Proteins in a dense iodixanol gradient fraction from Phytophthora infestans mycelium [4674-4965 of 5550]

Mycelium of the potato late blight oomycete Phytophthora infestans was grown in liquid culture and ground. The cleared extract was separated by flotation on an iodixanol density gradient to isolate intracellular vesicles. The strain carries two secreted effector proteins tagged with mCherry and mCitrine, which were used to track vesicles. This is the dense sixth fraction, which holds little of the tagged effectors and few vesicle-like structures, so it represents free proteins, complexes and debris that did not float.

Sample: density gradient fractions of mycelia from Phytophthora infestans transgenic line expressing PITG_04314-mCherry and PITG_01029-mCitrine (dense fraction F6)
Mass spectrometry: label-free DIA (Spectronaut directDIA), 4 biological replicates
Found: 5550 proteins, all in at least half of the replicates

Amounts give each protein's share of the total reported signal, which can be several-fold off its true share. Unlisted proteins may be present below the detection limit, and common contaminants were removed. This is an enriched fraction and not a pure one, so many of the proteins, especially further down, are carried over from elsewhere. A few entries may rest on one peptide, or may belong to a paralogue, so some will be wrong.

4674. PITG_01265 conserved hypothetical protein	0.56 ppm
4675. PITG_13133 myb-like DNA-binding protein, putative	0.55 ppm
4676. PITG_11097 mannose-1-phosphate guanyltransferase alpha, putative	0.55 ppm
4677. PITG_01339 conserved hypothetical protein	0.55 ppm
4678. PITG_02231 conserved hypothetical protein	0.55 ppm
4679. PITG_11999 conserved hypothetical protein	0.55 ppm
4680. PITG_21595 conserved hypothetical protein	0.55 ppm
4681. PITG_00210 hypothetical protein	0.55 ppm
4682. PITG_05627 conserved hypothetical protein	0.55 ppm
4683. PITG_11421 conserved hypothetical protein	0.55 ppm
4684. PITG_02322 conserved hypothetical protein	0.55 ppm
4685. PITG_10004 selenoprotein W-related family, putative	0.55 ppm
4686. PITG_01617 conserved hypothetical protein	0.55 ppm
4687. PITG_07851 protein kinase	0.55 ppm
4688. PITG_15857 conserved hypothetical protein	0.55 ppm
4689. PITG_06502 conserved hypothetical protein	0.55 ppm
4690. PITG_00936 conserved hypothetical protein	0.55 ppm
4691. PITG_16223 conserved hypothetical protein	0.54 ppm
4692. PITG_10943 conserved hypothetical protein	0.54 ppm
4693. PITG_07727 conserved hypothetical protein	0.54 ppm
4694. PITG_05467 conserved hypothetical protein	0.54 ppm
4695. PITG_12836 UDP-N-acetylglucosamine transferase subunit ALG14	0.54 ppm
4696. PITG_15954 SNARE associated Golgi protein, putative	0.54 ppm
4697. PITG_07363 crinkler (CRN) family protein, putative	0.54 ppm
4698. PITG_03396 conserved hypothetical protein	0.54 ppm
4699. PITG_08157 queuine tRNA-ribosyltransferase domain-containing protein, putative	0.54 ppm
4700. PITG_03909 thioredoxin-like protein	0.54 ppm
4701. PITG_11780 conserved hypothetical protein	0.54 ppm
4702. PITG_06611 vacuolar amino acid transporter, putative	0.54 ppm
4703. PITG_19156 conserved hypothetical protein	0.54 ppm
4704. PITG_12440 conserved hypothetical protein	0.54 ppm
4705. PITG_09978 conserved hypothetical protein	0.54 ppm
4706. PITG_22103 triosephosphate isomerase/glyceraldehyde-3-phosphate dehydrogenase, putative	0.54 ppm
4707. PITG_07216	0.54 ppm
4708. PITG_19558 conserved hypothetical protein	0.53 ppm
4709. PITG_17587 conserved hypothetical protein	0.53 ppm
4710. PITG_00999 protein kinase, putative	0.53 ppm
4711. PITG_06367 conserved hypothetical protein	0.53 ppm
4712. PITG_21724 conserved hypothetical protein	0.53 ppm
4713. PITG_02010 conserved hypothetical protein	0.53 ppm
4714. PITG_02506 conserved hypothetical protein	0.53 ppm
4715. PITG_19589 Crinkler (CRN) family protein	0.53 ppm
4716. PITG_23063 Crinkler (CRN) family protein	0.53 ppm
4717. PITG_17994 Cyclin B	0.53 ppm
4718. PITG_03714 conserved hypothetical protein	0.52 ppm
4719. PITG_07032 conserved hypothetical protein	0.52 ppm
4720. PITG_17071 malonyl-CoA decarboxylase (MCD), putative	0.52 ppm
4721. PITG_04937 conserved hypothetical protein	0.52 ppm
4722. PITG_02067 pre-mRNA-splicing factor cwc2, putative	0.52 ppm
4723. PITG_05846 secreted RxLR effector peptide protein, putative	0.52 ppm
4724. PITG_20200 vacuolar protein sorting-associated protein, putative	0.52 ppm
4725. PITG_06818 conserved hypothetical protein	0.52 ppm
4726. PITG_08718 conserved hypothetical protein	0.52 ppm
4727. PITG_15773 CorA Metal Ion Transporter (MIT) Family	0.52 ppm
4728. PITG_02464 conserved hypothetical protein	0.51 ppm
4729. PITG_09021 conserved hypothetical protein	0.51 ppm
4730. PITG_11017 conserved hypothetical protein	0.51 ppm
4731. PITG_04453 conserved hypothetical protein	0.51 ppm
4732. PITG_17952 Major Facilitator Superfamily (MFS)	0.51 ppm
4733. PITG_17959 conserved hypothetical protein	0.51 ppm
4734. PITG_13146 RNA pseudouridylate synthase-like protein	0.51 ppm
4735. PITG_15946 hypothetical protein	0.51 ppm
4736. PITG_03864 myotubularin-like protein	0.51 ppm
4737. PITG_10993 CASP-like protein	0.5 ppm
4738. PITG_05314 tRNA (guanine-N(7)-)-methyltransferase, putative	0.5 ppm
4739. PITG_03010 conserved hypothetical protein	0.5 ppm
4740. PITG_00162 protein kinase	0.5 ppm
4741. PITG_19676 conserved hypothetical protein	0.5 ppm
4742. PITG_03898 serine protease family S01B, putative	0.5 ppm
4743. PITG_13698 crinkler (CRN) family protein, putative	0.5 ppm
4744. PITG_05740 conserved hypothetical protein	0.5 ppm
4745. PITG_00524 conserved hypothetical protein	0.5 ppm
4746. PITG_13429 aspartokinase, putative	0.5 ppm
4747. PITG_05483 protein kinase, putative	0.5 ppm
4748. PITG_18584 conserved hypothetical protein	0.5 ppm
4749. PITG_10903 probable adenosine deaminase, putative	0.49 ppm
4750. PITG_22625 conserved hypothetical protein	0.49 ppm
4751. PITG_13718 conserved hypothetical protein	0.49 ppm
4752. PITG_10980 phosphatidylinositol-4-phosphate-5-kinase (Pi-PIPK-D2)	0.49 ppm
4753. PITG_13721 alpha	0.49 ppm
4754. PITG_00990 conserved hypothetical protein	0.49 ppm
4755. PITG_07033 conserved hypothetical protein	0.49 ppm
4756. PITG_17889 Crinkler (CRN) family protein	0.49 ppm
4757. PITG_05929 conserved hypothetical protein	0.49 ppm
4758. PITG_19771 mitochondrial inner membrane protease subunit 1, putative	0.49 ppm
4759. PITG_16335 conserved hypothetical protein	0.49 ppm
4760. PITG_04269 RXLR effector family protein, putative	0.48 ppm
4761. PITG_06755 acyl-CoA dehydrogenase/oxidase	0.48 ppm
4762. PITG_21504 cyclin-dependent kinase, putative	0.48 ppm
4763. PITG_07160 serine protease family S10, putative	0.48 ppm
4764. PITG_03038 Major Facilitator Superfamily (MFS)	0.48 ppm
4765. PITG_15740 conserved hypothetical protein	0.48 ppm
4766. PITG_16228 conserved hypothetical protein	0.47 ppm
4767. PITG_01234 meiotic nuclear division protein, putative	0.47 ppm
4768. PITG_20251 Sulfate Permease (SulP) Family	0.47 ppm
4769. PITG_01873 conserved hypothetical protein	0.47 ppm
4770. PITG_05502 calcineurin-like phosphoesterase, putative	0.47 ppm
4771. PITG_13486 dTDP-D-glucose 4,6-dehydratase, putative	0.47 ppm
4772. PITG_08964 Mitochondrial Carrier (MC) Family	0.46 ppm
4773. PITG_07384 isoamyl acetate-hydrolyzing esterase 1	0.46 ppm
4774. PITG_12342 sulfite oxidase, putative	0.46 ppm
4775. PITG_02195 conserved hypothetical protein	0.46 ppm
4776. PITG_01285 transmembrane protein, putative	0.46 ppm
4777. PITG_10069 conserved hypothetical protein	0.46 ppm
4778. PITG_08559 conserved hypothetical protein	0.46 ppm
4779. PITG_10134 signal peptide peptidase-like, aspartyl protease family A22B, putative	0.46 ppm
4780. PITG_15899 conserved hypothetical protein	0.46 ppm
4781. PITG_09567 conserved hypothetical protein	0.46 ppm
4782. PITG_01108 conserved hypothetical protein	0.46 ppm
4783. PITG_16375 conserved hypothetical protein	0.45 ppm
4784. PITG_08831 ribonuclease 3, putative	0.45 ppm
4785. PITG_19841 conserved hypothetical protein	0.45 ppm
4786. PITG_12533 hypothetical protein	0.45 ppm
4787. PITG_18960 conserved hypothetical protein	0.45 ppm
4788. PITG_05005 conserved hypothetical protein	0.45 ppm
4789. PITG_06546 conserved hypothetical protein	0.45 ppm
4790. PITG_17022 UDP-N-acetylglucosamine-dolichyl-phosphate N-acetylglucosaminephosphotransferase, putative	0.45 ppm
4791. PITG_09819 conserved hypothetical protein	0.45 ppm
4792. PITG_03971 acetyltransferase (GNAT) family, putative	0.45 ppm
4793. PITG_18209 glycoside hydrolase, putative	0.44 ppm
4794. PITG_11563 conserved hypothetical protein	0.44 ppm
4795. PITG_20146 Drug/Metabolite Transporter (DMT) Superfamily	0.44 ppm
4796. PITG_08132 conserved hypothetical protein	0.44 ppm
4797. PITG_13658 methionine aminopeptidase, putative	0.44 ppm
4798. PITG_02285 conserved hypothetical protein	0.44 ppm
4799. PITG_01251 conserved hypothetical protein	0.44 ppm
4800. PITG_12279 phosphoglycerate mutase family protein	0.44 ppm
4801. PITG_13712 conserved hypothetical protein	0.44 ppm
4802. PITG_10553 Poly(ADP-ribose) glycohydrolase, putative	0.44 ppm
4803. PITG_12159 Annexin (Annexin) Family	0.44 ppm
4804. PITG_02906 conserved hypothetical protein	0.44 ppm
4805. PITG_13588 conserved hypothetical protein	0.44 ppm
4806. PITG_17026 palmitoyltransferase, putative	0.44 ppm
4807. PITG_02486 conserved hypothetical protein	0.44 ppm
4808. PITG_02683 calcineurin-like phosphoesterase, putative	0.43 ppm
4809. PITG_15962 conserved hypothetical protein	0.43 ppm
4810. PITG_08590 carbohydrate esterase, putative	0.43 ppm
4811. PITG_10154 conserved hypothetical protein	0.43 ppm
4812. PITG_12027 Crinkler (CRN) family protein	0.43 ppm
4813. PITG_06765 conserved hypothetical protein	0.43 ppm
4814. PITG_12537 autophagy-related protein 7	0.43 ppm
4815. PITG_03417 Mitochondrial Carrier (MC) Family	0.43 ppm
4816. PITG_14861 conserved hypothetical protein	0.42 ppm
4817. PITG_12573 conserved hypothetical protein	0.42 ppm
4818. PITG_15956 epoxide hydrolase, putative	0.42 ppm
4819. PITG_08160 conserved hypothetical protein	0.42 ppm
4820. PITG_03841 endomembrane protein 70-like protein, putative	0.42 ppm
4821. PITG_14393 calcium/calmodulin-dependent protein kinase, putative	0.42 ppm
4822. PITG_05939 carbonyl reductase, putative	0.42 ppm
4823. PITG_21256 conserved hypothetical protein	0.42 ppm
4824. PITG_10405 conserved hypothetical protein	0.41 ppm
4825. PITG_22552 hypothetical protein	0.41 ppm
4826. PITG_02491 conserved hypothetical protein	0.41 ppm
4827. PITG_01847 conserved hypothetical protein	0.41 ppm
4828. PITG_03629 conserved hypothetical protein	0.41 ppm
4829. PITG_00402 conserved hypothetical protein	0.41 ppm
4830. PITG_17241 leucine carboxyl methyltransferase, putative	0.41 ppm
4831. PITG_09298 conserved hypothetical protein	0.41 ppm
4832. PITG_10792 conserved hypothetical protein	0.41 ppm
4833. PITG_09216 secreted RxLR effector peptide protein, putative	0.41 ppm
4834. PITG_08566 conserved hypothetical protein	0.4 ppm
4835. PITG_01812 conserved hypothetical protein	0.4 ppm
4836. PITG_11594 ubiquitin family protein, putative	0.4 ppm
4837. PITG_00536 pre-mRNA-splicing factor CWC25-like protein	0.4 ppm
4838. PITG_06538 ATP-binding Cassette (ABC) Superfamily	0.4 ppm
4839. PITG_02075 1-acyl-sn-glycerol-3-phosphate acyltransferase, putative	0.4 ppm
4840. PITG_03199 ubiquitin-conjugating enzyme E2, putative	0.4 ppm
4841. PITG_05381 protein phosphatase 2C, putative	0.4 ppm
4842. PITG_03883 conserved hypothetical protein	0.4 ppm
4843. PITG_16464 Sulfate Permease (SulP) Family	0.4 ppm
4844. PITG_03596 conserved hypothetical protein	0.4 ppm
4845. PITG_08770 conserved hypothetical protein	0.4 ppm
4846. PITG_16745 conserved hypothetical protein	0.4 ppm
4847. PITG_13444 protein phosphatase 2C, putative	0.4 ppm
4848. PITG_16060 conserved hypothetical protein	0.4 ppm
4849. PITG_02036 Equilibrative Nucleoside Transporter (ENT) Family	0.4 ppm
4850. PITG_18057 conserved hypothetical protein	0.4 ppm
4851. PITG_02774 multiple inositol polyphosphate phosphatase, putative	0.4 ppm
4852. PITG_20810 conserved hypothetical protein	0.39 ppm
4853. PITG_09342 Major Facilitator Superfamily (MFS)	0.39 ppm
4854. PITG_00309 conserved hypothetical protein	0.39 ppm
4855. PITG_05748 conserved hypothetical protein	0.39 ppm
4856. PITG_19111 conserved hypothetical protein	0.39 ppm
4857. PITG_10197 N-acetyltransferase, putative	0.39 ppm
4858. PITG_01188 aspartate aminotransferase, putative	0.39 ppm
4859. PITG_12147 hypothetical protein	0.39 ppm
4860. PITG_17966 conserved hypothetical protein	0.38 ppm
4861. PITG_09194 aquaporin, putative	0.38 ppm
4862. PITG_01938 glyceraldehyde-3-phosphate dehydrogenase	0.38 ppm
4863. PITG_03120 M96 mating-specific protein family	0.38 ppm
4864. PITG_02164 conserved hypothetical protein	0.38 ppm
4865. PITG_01046 beta-lactamase-like protein	0.38 ppm
4866. PITG_16721 conserved hypothetical protein	0.38 ppm
4867. PITG_09732 secreted RxLR effector peptide protein, putative	0.38 ppm
4868. PITG_05764 conserved hypothetical protein	0.38 ppm
4869. PITG_15039 secreted RxLR effector peptide protein, putative	0.38 ppm
4870. PITG_02507 conserved hypothetical protein	0.38 ppm
4871. PITG_21146 conserved hypothetical protein	0.37 ppm
4872. PITG_06631 conserved hypothetical protein	0.37 ppm
4873. PITG_03570 conserved hypothetical protein	0.37 ppm
4874. PITG_13378 conserved hypothetical protein	0.37 ppm
4875. PITG_09260 conserved hypothetical protein	0.37 ppm
4876. PITG_01878 conserved hypothetical protein	0.37 ppm
4877. PITG_02052 conserved hypothetical protein	0.37 ppm
4878. PITG_08393 conserved hypothetical protein	0.37 ppm
4879. PITG_06912 Amino Acid/Auxin Permease (AAAP) Family	0.37 ppm
4880. PITG_04677 protein kinase	0.37 ppm
4881. PITG_13924 bifunctional aspartokinase/homoserine dehydrogenase, putative	0.36 ppm
4882. PITG_07292 hcp beta-lactamase-like protein	0.36 ppm
4883. PITG_03450 conserved hypothetical protein	0.36 ppm
4884. PITG_18656 conserved hypothetical protein	0.36 ppm
4885. PITG_17076 conserved hypothetical protein	0.36 ppm
4886. PITG_01366 conserved hypothetical protein	0.36 ppm
4887. PITG_03128 M96 mating-specific protein family	0.36 ppm
4888. PITG_02472 conserved hypothetical protein	0.36 ppm
4889. PITG_10085 conserved hypothetical protein	0.36 ppm
4890. PITG_01471 beta-mannosidase, putative	0.36 ppm
4891. PITG_08671 conserved hypothetical protein	0.36 ppm
4892. PITG_17663 conserved hypothetical protein	0.36 ppm
4893. PITG_07904 pyrimidine 5'-nucleotidase (UMPH-1)-like protein	0.36 ppm
4894. PITG_08917 conserved hypothetical protein	0.35 ppm
4895. PITG_06930 FtsJ methyltransferase domain-containing protein, putative	0.35 ppm
4896. PITG_09768 dentin sialophosphoprotein-like protein	0.35 ppm
4897. PITG_00426 conserved hypothetical protein	0.35 ppm
4898. PITG_13068 conserved hypothetical protein	0.35 ppm
4899. PITG_10025 hypothetical protein	0.35 ppm
4900. PITG_15818 conserved hypothetical protein	0.35 ppm
4901. PITG_16071 prenyltransferase-like protein, putative	0.35 ppm
4902. PITG_03642 conserved hypothetical protein	0.35 ppm
4903. PITG_08793 conserved hypothetical protein	0.35 ppm
4904. PITG_12445 conserved hypothetical protein	0.35 ppm
4905. PITG_21523 cytochrome P450, putative	0.34 ppm
4906. PITG_07200 conserved hypothetical protein	0.34 ppm
4907. PITG_16495 conserved hypothetical protein	0.34 ppm
4908. PITG_19042 conserved hypothetical protein	0.34 ppm
4909. PITG_05151 Amino Acid/Auxin Permease (AAAP) Family	0.34 ppm
4910. PITG_00423 conserved hypothetical protein	0.34 ppm
4911. PITG_18000 conserved hypothetical protein	0.34 ppm
4912. PITG_14597 conserved hypothetical protein	0.34 ppm
4913. PITG_17701 conserved hypothetical protein	0.34 ppm
4914. PITG_02345 conserved hypothetical protein	0.34 ppm
4915. PITG_12223 SWI/SNF-related matrix-associated actin-dependent regulator of chromatin, putative	0.34 ppm
4916. PITG_02265 conserved hypothetical protein	0.34 ppm
4917. PITG_18749 conserved hypothetical protein	0.34 ppm
4918. PITG_05056 GTP-binding protein, putative	0.34 ppm
4919. PITG_05244 conserved hypothetical protein	0.33 ppm
4920. PITG_03740 P-type ATPase (P-ATPase) Superfamily	0.33 ppm
4921. PITG_13044 secreted RxLR effector peptide protein, putative	0.33 ppm
4922. PITG_05486 acyl-CoA dehydrogenase/oxidase	0.33 ppm
4923. PITG_11118 conserved hypothetical protein	0.33 ppm
4924. PITG_03781 conserved hypothetical protein	0.33 ppm
4925. PITG_19152 conserved hypothetical protein	0.33 ppm
4926. PITG_01133 conserved hypothetical protein	0.33 ppm
4927. PITG_04805 crinkler (CRN) family protein, putative	0.33 ppm
4928. PITG_17409 conserved hypothetical protein	0.33 ppm
4929. PITG_14981 conserved hypothetical protein	0.33 ppm
4930. PITG_17495 protein kinase, putative	0.33 ppm
4931. PITG_17025 conserved hypothetical protein	0.33 ppm
4932. PITG_01049 conserved hypothetical protein	0.33 ppm
4933. PITG_09593 conserved hypothetical protein	0.33 ppm
4934. PITG_17480 sodium-coupled neutral amino acid transporter, putative	0.33 ppm
4935. PITG_18320 conserved hypothetical protein	0.32 ppm
4936. PITG_02320 conserved hypothetical protein	0.32 ppm
4937. PITG_14616 conserved hypothetical protein	0.32 ppm
4938. PITG_17057 insulin-degrading enzyme-like protein	0.32 ppm
4939. PITG_03031 conserved hypothetical protein	0.32 ppm
4940. PITG_00578 metalloprotease family M38, putative	0.32 ppm
4941. PITG_13329 conserved hypothetical protein	0.32 ppm
4942. PITG_01102 conserved hypothetical protein	0.32 ppm
4943. PITG_04895 conserved hypothetical protein	0.32 ppm
4944. PITG_03522 GPI-anchor transamidase, putative	0.32 ppm
4945. PITG_02521 conserved hypothetical protein	0.32 ppm
4946. PITG_10889 conserved hypothetical protein	0.31 ppm
4947. PITG_01115 conserved hypothetical protein	0.31 ppm
4948. PITG_17095 tricarboxylate transporter, putative	0.31 ppm
4949. PITG_12827 sporulation induced hypothetical protein	0.31 ppm
4950. PITG_10986 nuclear transcription factor Y subunit, putative	0.31 ppm
4951. PITG_09867 calcineurin-like phosphoesterase, putative	0.31 ppm
4952. PITG_00143 nuclear migration protein nudC-like protein	0.31 ppm
4953. PITG_09378 conserved hypothetical protein	0.31 ppm
4954. PITG_11011 conserved hypothetical protein	0.31 ppm
4955. PITG_16977 aurora-like protein kinase	0.31 ppm
4956. PITG_11907 diphthine synthase	0.31 ppm
4957. PITG_22265 12-oxophytodienoate reductase, putative	0.3 ppm
4958. PITG_08896 conserved hypothetical protein	0.3 ppm
4959. PITG_00556 conserved hypothetical protein	0.3 ppm
4960. PITG_13188 conserved hypothetical protein	0.3 ppm
4961. PITG_10186 cell division control protein 45	0.3 ppm
4962. PITG_04715 pantothenate kinase, putative	0.3 ppm
4963. PITG_19004 conserved hypothetical protein	0.3 ppm
4964. PITG_06740 conserved hypothetical protein	0.3 ppm
4965. PITG_15069 conserved hypothetical protein	0.3 ppm